Sedoheptulose 1,7-bisphosphatase (SHB17), Saccharomyces cerevisiae [P36136]

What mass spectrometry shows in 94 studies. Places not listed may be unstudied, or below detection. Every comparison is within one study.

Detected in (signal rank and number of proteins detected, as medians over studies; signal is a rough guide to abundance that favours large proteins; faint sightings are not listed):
  cultured cells | rank 660 of 2900 (89 studies, middle half 500 to 830)
  meiotic cells | rank 980 of 2600 (1 study)
  colonies | rank 1000 of 2500 (1 study)

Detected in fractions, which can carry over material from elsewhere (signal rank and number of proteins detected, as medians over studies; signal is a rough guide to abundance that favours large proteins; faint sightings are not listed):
  cultured cells, soluble fraction | rank 480 of 2700 (2 studies, 410 to 550)
  cultured cells, cytosol | rank 480 of 2600 (1 study)

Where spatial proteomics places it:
  cytosol | yeast cells

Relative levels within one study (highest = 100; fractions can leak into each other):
  fractions of cultured cells: whole 100, ER membranes, Rtn1 immunoisolation 15, crude membranes 13, carbonate-washed membranes 11
  fractions of cultured cells: 50 kDa filter retentate 100, 100 kDa filter retentate 65, 30 kDa filter retentate 10
  fractions of cultured cells: cytosol 100, 3,000 g pellet 21, 1,000 g pellet 18, 6,000 g pellet 17, down to 78,000 g pellet 2

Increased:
  nitrogen limitation (C/N 50) vs carbon limitation [Saccharomyces cerevisiae chemostat cultures at dilution rate 0.2 per hour]: 1.4× (n=2)
  Zeocin vs untreated, in wild-type cells [chromatin fraction of alpha-factor G1-arrested Saccharomyces cerevisiae cells]: 1.4× (n=3)
  37 °C for 60 min vs 25 °C, Hsf1-depleted Msn2/4-deleted cells [Saccharomyces cerevisiae cells]: 2.4× (n=3)
  Hsf1 depletion with Msn2/Msn4 deletion vs wild type, at 37 °C for 60 min [Saccharomyces cerevisiae cells]: 2.9× (n=3)
  desiccated and rehydrated soluble fraction vs total lysate [clarified lysate of Saccharomyces cerevisiae BY4742 cells from log-phase culture]: 1.9× (n=3)
  prior heat shock vs no heat shock, 1 h glucose starvation [haploid Saccharomyces cerevisiae cells grown in SCD medium]: 1.8× (n=4)

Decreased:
  0.45 mM H2O2 (15 min) vs untreated, monosome fraction [sucrose gradient fractions of formaldehyde-crosslinked cytoplasmic extracts from Saccharomyces cerevisiae BY4741 cells]: 2.4× (n=4)
  41°C for 4 h vs 25°C, in wild-type [Saccharomyces cerevisiae BY4741 cells grown in YPD]: 1.5× (n=3)
  ethanol vs glucose as carbon source, wild type [Saccharomyces cerevisiae cells]: 1.9× (n=4)
  oleate vs glucose as carbon source [whole cells of Saccharomyces cerevisiae strain BY4741]: 1.7× (n=4)

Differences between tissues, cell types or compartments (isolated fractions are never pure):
  Elo3-isolated ER membranes vs whole cell lysate [Saccharomyces cerevisiae cells expressing Elo3 bait grown in SCD complete medium]: 3.4× lower (n=3)